## Proteome changes in mouse Hepa1-6 hepatoma cells after 24 h of 6-AN/Cys@ZIF-8 nanoparticles [1-256 of 1024]

Hepa1-6 mouse hepatoma cells were exposed for 24 hours to ZIF-8 nanoparticles, a zinc–imidazolate framework, loaded with 6-aminonicotinamide (6-AN) and Cys, and compared with untreated cells. 6-AN, through its metabolite 6-amino-NADP, inhibits 6-phosphogluconate dehydrogenase and so limits NADPH from the pentose phosphate pathway. Disulfidptosis is a form of cell death in which cystine builds up while NADPH runs short, leading to aberrant disulfide bonds in actin cytoskeleton proteins. The nanoparticle was designed to trigger this process in the tumour cells.

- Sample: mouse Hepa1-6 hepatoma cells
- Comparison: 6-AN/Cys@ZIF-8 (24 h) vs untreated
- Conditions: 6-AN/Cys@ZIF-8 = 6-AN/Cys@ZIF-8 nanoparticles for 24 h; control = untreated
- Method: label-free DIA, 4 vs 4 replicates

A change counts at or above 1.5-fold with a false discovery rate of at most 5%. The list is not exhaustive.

Of 7734 proteins compared, 481 were higher and 543 lower in “6-AN/Cys@ZIF-8” than in “control”.

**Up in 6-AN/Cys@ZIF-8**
gene	protein_name	fold_change
Hmox1	Heme oxygenase 1	21x
Stc1	Stanniocalcin-1	12x
Srxn1	Sulfiredoxin-1	9.9x
Zfp36	mRNA decay activator protein ZFP36	9.8x
Dusp1	Dual specificity protein phosphatase 1	8.3x
Slc30a1	Proton-coupled zinc antiporter SLC30A1	7.1x
Egr1	Early growth response protein 1	6x
Spp1	Osteopontin	6x
Ctsl	Procathepsin L	5.8x
Ddit4	DNA damage-inducible transcript 4 protein	5.4x
Plaur	Urokinase plasminogen activator surface receptor	5.4x
Ndrg1	Protein NDRG1	5.3x
Atf3	Cyclic AMP-dependent transcription factor ATF-3	5.1x
Clu	Clusterin	5x
Gsta1	Glutathione S-transferase A1	4.9x
Sqstm1	Sequestosome-1	4.9x
Pim1	Serine/threonine-protein kinase pim-1	4.8x
Dnajb9	DnaJ homolog subfamily B member 9	4.7x
Col7a1	Collagen alpha-1(VII) chain	4.6x
Grn	Progranulin	4.5x
Creb3	Cyclic AMP-responsive element-binding protein 3	4.4x
Ifrd1	Interferon-related developmental regulator 1	4.4x
Fgfbp1	Fibroblast growth factor-binding protein 1	4.1x
Rnd1	Rho-related GTP-binding protein Rho6	4x
Pim3	Serine/threonine-protein kinase pim-3	4x
Slc7a11	Cystine/glutamate transporter	4x
Osgin1	Oxidative stress-induced growth inhibitor 1	3.9x
Plk2	Serine/threonine-protein kinase PLK2	3.8x
Jun	Transcription factor Jun	3.7x
Map1lc3b	Microtubule-associated protein 1 light chain 3 beta	3.7x
Ccn1	CCN family member 1	3.6x
Rusc2	AP-4 complex accessory subunit RUSC2	3.5x
Csn3	Kappa-casein	3.5x
Ubc	Polyubiquitin-C	3.4x
Nrcam	Neuronal cell adhesion molecule	3.3x
Pdgfa	Platelet-derived growth factor subunit A	3.3x
Slc6a9	Sodium- and chloride-dependent glycine transporter 1	3.3x
Angptl4	Angiopoietin-related protein 4	3.3x
Pfkfb4	6-phosphofructo-2-kinase/fructose-2,6-bisphosphatase 4	3.3x
Hapstr1	HUWE1-associated protein modifying stress responses	3.3x
Arid3a	AT-rich interactive domain-containing protein 3A	3.2x
Blzf1	Golgin-45	3.1x
Aplp2	Amyloid beta precursor like protein 2	3.1x
Nbr1	Next to BRCA1 gene 1 protein	3.1x
Mafk	Transcription factor MafK	3x
Tug1	Taurine up-regulated 1 protein	3x
Fam199x	Protein FAM199X	3x
Igfbp3	Insulin-like growth factor-binding protein 3	3x
Phospho1	Phosphoethanolamine/phosphocholine phosphatase	3x
Rgs16	Regulator of G-protein signaling 16	3x
Sesn2	Sestrin-2	3x
Lamc2	Laminin subunit gamma-2	3x
Zfand2a	AN1-type zinc finger protein 2A	3x
Rrad	GTP-binding protein RAD	2.9x
Slc22a4	Solute carrier family 22 member 4	2.9x
Trib1	Tribbles homolog 1	2.9x
Chka	Choline kinase alpha	2.9x
Plat	Tissue-type plasminogen activator	2.9x
Znf146	Zinc finger protein OZF	2.9x
Tcn2	Transcobalamin-2	2.9x
Hspa1l	Heat shock 70 kDa protein 1-like	2.8x
Apobec1	C->U-editing enzyme APOBEC-1	2.8x
Cdc6	Cell division control protein 6 homolog	2.8x
Cd68	Macrosialin	2.8x
Timp1	Metalloproteinase inhibitor 1	2.8x
Ip6k2	Inositol hexakisphosphate kinase 2	2.8x
Timp2	Metalloproteinase inhibitor 2	2.8x
Ier5	Immediate early response gene 5 protein	2.8x
Cdkn1a	Cyclin-dependent kinase inhibitor 1	2.8x
Bcl2l11	Bcl-2-like protein 11	2.7x
Tamalin	General receptor for phosphoinositides 1-associated scaffold protein	2.7x
Gsta4	Glutathione S-transferase A4	2.7x
Selenos	Selenoprotein S	2.7x
Tmcc3	Transmembrane and coiled-coil domain protein 3	2.7x
Hgsnat	Heparan-alpha-glucosaminide N-acetyltransferase	2.7x
Clca3a1	Calcium-activated chloride channel regulator 3A-1	2.7x
Hpgds	Hematopoietic prostaglandin D synthase	2.7x
Timp3	Metalloproteinase inhibitor 3	2.7x
Slc3a2	Amino acid transporter heavy chain SLC3A2	2.6x
Alas1	5-aminolevulinate synthase, non-specific, mitochondrial	2.6x
Pdk4	[Pyruvate dehydrogenase (acetyl-transferring)] kinase isozyme 4, mitochondrial	2.6x
Nqo1	NAD(P)H dehydrogenase [quinone] 1	2.6x
Map1lc3a	Microtubule-associated protein 1 light chain 3 alpha	2.6x
Ift140	Intraflagellar transport protein 140 homolog	2.6x
Tax1bp1	Tax1-binding protein 1 homolog	2.6x
Jund	Transcription factor JunD	2.6x
Cabp1	Calcium-binding protein 1	2.6x
Tgoln1	Trans-Golgi network integral membrane protein 1	2.6x
Spin4	Spindlin-4	2.5x
Gls2	Glutaminase liver isoform, mitochondrial	2.5x
Sdc4	Syndecan-4	2.5x
Tceal8	Transcription elongation factor A protein-like 8	2.5x
Hsph1	Heat shock protein 105 kDa	2.5x
Resf1	Retroelement silencing factor 1	2.5x
Gch1	GTP cyclohydrolase 1	2.5x
Cpeb2	Cytoplasmic polyadenylation element-binding protein 2	2.5x
Baiap2	BAR/IMD domain-containing adapter protein 2	2.4x
Zdhhc12	Palmitoyltransferase ZDHHC12	2.4x
Thbs1	Thrombospondin-1	2.4x
Rnf11	RING finger protein 11	2.4x
Mafg	Transcription factor MafG	2.4x

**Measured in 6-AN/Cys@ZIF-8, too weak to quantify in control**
symbol	protein	replicates_detected
Dedd2	DNA-binding death effector domain-containing protein 2	4/4
Hspa1b/Hspa1a	Heat shock 70 kDa protein 1B	4/4
Dusp2	Dual specificity protein phosphatase 2	4/4
Trib3	Tribbles homolog 3	4/4
Arc	Activity-regulated cytoskeleton-associated protein	4/4
Gadd45b	Growth arrest and DNA damage-inducible protein GADD45 beta	4/4
Gdf15	Growth/differentiation factor 15	4/4
Nfil3	Nuclear factor interleukin-3-regulated protein	4/4
Plekhh1	Pleckstrin homology domain-containing family H member 1	4/4
Mmp10	Stromelysin-2	4/4
Ltbp4	Latent-transforming growth factor beta-binding protein 4	4/4
Cryab	Alpha-crystallin B chain	4/4
Cnppd1	Protein CNPPD1	4/4
Gadd45g	Growth arrest and DNA damage-inducible protein GADD45 gamma	4/4
Ciart	Circadian-associated transcriptional repressor	4/4
Znf394	Zinc finger protein 394	4/4
Adipor2	Adiponectin receptor protein 2	4/4
Tmco4	Transmembrane and coiled-coil domain-containing protein 4	4/4
Ppp1r15a	Protein phosphatase 1 regulatory subunit 15A	4/4
Gadd45a	Growth arrest and DNA damage-inducible protein GADD45 alpha	4/4
Nek2	Serine/threonine-protein kinase Nek2	4/4
Clcn2	Chloride channel protein 2	4/4
Azin1	Antizyme inhibitor 1	4/4
Nr4a1	Nuclear receptor subfamily 4 group A member 1	4/4
Znf296	Zinc finger protein 296	4/4
Sphk1	Sphingosine kinase 1	4/4
Arl4d	ADP-ribosylation factor-like protein 4D	4/4
Ier2	Immediate early response gene 2 protein	4/4
Lrp4	Low-density lipoprotein receptor-related protein 4	4/4
Sema7a	Semaphorin-7A	4/4

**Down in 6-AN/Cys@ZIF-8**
gene	name	fold_change
Serpina10	Protein Z-dependent protease inhibitor	4.8x
Rabepk	Rab9 effector protein with kelch motifs	4.3x
Armc6	Armadillo repeat-containing protein 6	3.6x
Sec14l1	SEC14-like protein 1	3.4x
Usp30	Ubiquitin carboxyl-terminal hydrolase 30	3.4x
Bcl3	B-cell lymphoma 3 protein homolog	3.3x
Fbxl8	F-box/LRR-repeat protein 8	3.3x
Padi3	Protein-arginine deiminase type-3	3.1x
Rlig1	RNA ligase 1	3.1x
Gsdme	Gasdermin-E	3x
Prex2	Phosphatidylinositol 3,4,5-trisphosphate-dependent Rac exchanger 2 protein	3x
Slc39a10	Zinc transporter ZIP10	2.9x
Pgpep1	Pyroglutamyl-peptidase 1	2.9x
Deptor	DEP domain-containing mTOR-interacting protein	2.8x
L3hypdh	Trans-L-3-hydroxyproline dehydratase	2.8x
Abitram	Protein Abitram	2.8x
Hmces	Abasic site processing protein HMCES	2.8x
Recql	ATP-dependent DNA helicase Q1	2.7x
Cyp51a1	Lanosterol 14-alpha demethylase	2.7x
Stxbp6	Syntaxin-binding protein 6	2.7x
Tcf7	Transcription factor 7	2.7x
Dgka	Diacylglycerol kinase alpha	2.7x
Hivep1	Zinc finger protein 40	2.7x
Rrm1	Ribonucleoside-diphosphate reductase large subunit	2.7x
Axin2	Axin-2	2.6x
Shprh	E3 ubiquitin-protein ligase SHPRH	2.6x
Cdc42ep5	Cdc42 effector protein 5	2.6x
Ahr	Aryl hydrocarbon receptor	2.6x
Casp1	Caspase-1	2.6x
Mtarc2	Mitochondrial amidoxime reducing component 2	2.6x
Ssbp3	Single-stranded DNA-binding protein 3	2.6x
Sdf4	45 kDa calcium-binding protein	2.5x
Ngly1	Peptide-N(4)-(N-acetyl-beta-glucosaminyl)asparagine amidase	2.5x
Cip2a	Protein CIP2A	2.5x
Tcp11l2	T-complex protein 11-like protein 2	2.5x
Bche	Cholinesterase	2.5x
Spindoc	Spindlin interactor and repressor of chromatin-binding protein	2.5x
Heatr3	HEAT repeat-containing protein 3	2.4x
Hnf4a	Hepatocyte nuclear factor 4-alpha	2.4x
Rarg	Retinoic acid receptor gamma	2.4x
Acsl4	Long-chain-fatty-acid--CoA ligase 4	2.4x
Lpcat4	Lysophospholipid acyltransferase LPCAT4	2.4x
Casp6	Caspase-6	2.4x
Pus10	tRNA pseudouridine synthase Pus10	2.4x
Dcaf8	DDB1- and CUL4-associated factor 8	2.4x
Tbx3	T-box transcription factor TBX3	2.4x
Casp7	Caspase-7	2.4x
Poli	DNA polymerase iota	2.4x
Fbh1	F-box DNA helicase 1	2.4x
Birc6	Dual E2 ubiquitin-conjugating enzyme/E3 ubiquitin-protein ligase BIRC6	2.4x
Mindy1	Ubiquitin carboxyl-terminal hydrolase MINDY-1	2.4x
Xpc	DNA repair protein complementing XP-C cells homolog	2.3x
Nsd1	Histone-lysine N-methyltransferase, H3 lysine-36 specific	2.3x
Prkra	Interferon-inducible double-stranded RNA-dependent protein kinase activator A	2.3x
Klhl25	Kelch-like protein 25	2.3x
Xpo5	Exportin-5	2.3x
Myo19	Unconventional myosin-XIX	2.3x
Mid1ip1	Mid1-interacting protein 1	2.3x
Pold2	DNA polymerase delta subunit 2	2.3x
Arnt	Aryl hydrocarbon receptor nuclear translocator	2.3x
Srbd1	S1 RNA-binding domain-containing protein 1	2.3x
Jade2	E3 ubiquitin-protein ligase Jade-2	2.3x
Man1a2	Mannosyl-oligosaccharide 1,2-alpha-mannosidase IB	2.3x
Gpam	Glycerol-3-phosphate acyltransferase 1, mitochondrial	2.3x
Grb14	Growth factor receptor-bound protein 14	2.3x
Phlda1	Pleckstrin homology-like domain family A member 1	2.3x
Nosip	Nitric oxide synthase-interacting protein	2.3x
Dcaf6	DDB1- and CUL4-associated factor 6	2.2x
Cgnl1	Cingulin-like protein 1	2.2x
Mms22l	Protein MMS22-like	2.2x
Ncoa2	Nuclear receptor coactivator 2	2.2x
Hcfc2	Host cell factor 2	2.2x
Mtus1	Microtubule-associated tumor suppressor 1 homolog	2.2x
Znf609	Zinc finger protein 609	2.2x
Palmd	Palmdelphin	2.2x
Bltp3b	Bridge-like lipid transfer protein family member 3B	2.2x
Ddx11	ATP-dependent DNA helicase DDX11	2.2x
Casp2	Caspase-2	2.2x
Inpp5b	Type II inositol 1,4,5-trisphosphate 5-phosphatase	2.2x
Mtmr3	Phosphatidylinositol-3,5-bisphosphate 3-phosphatase MTMR3	2.2x
Tango6	Transport and Golgi organization protein 6 homolog	2.2x
Zzef1	Zinc finger ZZ-type and EF-hand domain-containing protein 1	2.2x
Mtmr6	Phosphatidylinositol-3,5-bisphosphate 3-phosphatase MTMR6	2.2x
Nr2f2	COUP transcription factor 2	2.2x
Dtx3l	E3 ubiquitin-protein ligase DTX3L	2.2x
Tcf4	Transcription factor 4	2.1x
Thada	tRNA (32-2'-O)-methyltransferase regulator THADA	2.1x
Elovl7	Very long chain fatty acid elongase 7	2.1x
Usp34	Ubiquitin carboxyl-terminal hydrolase 34	2.1x
Bicc1	Protein bicaudal C homolog 1	2.1x
Sh2d4a	SH2 domain-containing protein 4A	2.1x
Rbm47	RNA-binding protein 47	2.1x
Fkbp8	Peptidyl-prolyl cis-trans isomerase FKBP8	2.1x
Plcd3	1-phosphatidylinositol 4,5-bisphosphate phosphodiesterase delta-3	2.1x
Hhex	Hematopoietically-expressed homeobox protein Hhex	2.1x
Lss	Lanosterol synthase	2.1x
Ccdc125	Coiled-coil domain-containing protein 125	2.1x
Pold1	DNA polymerase delta catalytic subunit	2.1x
Wdhd1	WD repeat and HMG-box DNA-binding protein 1	2.1x
Pds5b	Sister chromatid cohesion protein PDS5 homolog B	2.1x

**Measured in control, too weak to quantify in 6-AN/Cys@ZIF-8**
gene_name	protein_name	replicates_detected
Sbf2	Myotubularin-related protein 13	4/4
Ankrd42	Ankyrin repeat domain-containing protein 42	4/4
C1s2	Complement C1s-1 subcomponent	4/4
Znf503	Zinc finger protein 503	4/4
Asnsd1	Asparagine synthetase domain-containing protein 1	4/4
Arhgap39	Rho GTPase-activating protein 39	4/4
Rmnd5b	E3 ubiquitin-protein transferase RMND5B	4/4
Zswim3	Zinc finger SWIM domain-containing protein 3	4/4
Nuak1	NUAK family SNF1-like kinase 1	4/4
Pof1b	Protein POF1B	4/4
Pde3b	cGMP-inhibited 3',5'-cyclic phosphodiesterase 3B	4/4
D3Ertd751e	UPF0462 protein C4orf33 homolog	4/4
Notum	Palmitoleoyl-protein carboxylesterase NOTUM	4/4
Exd2	Exonuclease 3'-5' domain-containing protein 2	4/4
Irf5	Interferon regulatory factor 5	4/4
Sp5	Transcription factor Sp5	4/4
Greb1l	GREB1-like protein	4/4
Pax2	Paired box protein Pax-2	4/4
Hnf1b	Hepatocyte nuclear factor 1-beta	4/4
Fancl	E3 ubiquitin-protein ligase FANCL	4/4
Itpripl1	Inositol 1,4,5-trisphosphate receptor-interacting protein-like 1	4/4
Q8BWG4	Uncharacterized protein KIAA1755 homolog	4/4
Zbtb33	Transcriptional regulator Kaiso	4/4
Rasgef1b	Ras-GEF domain-containing family member 1B	4/4
Exo1	Exonuclease 1	4/4

Many of the most increased proteins are classic NRF2 antioxidant targets, including heme oxygenase 1, sulfiredoxin, Osgin1, Gsta1, p62/Sqstm1 and the cystine/glutamate transporter Slc7a11. ATF4-driven stress genes and immediate-early genes, such as Ddit4, Trib3, Atf3, Egr1 and Jun, also rise. The zinc exporter Slc30a1 goes up and the zinc importer Slc39a10 goes down, consistent with zinc released from the ZIF-8 carrier, so some changes may come from the carrier rather than the disulfidptosis payload.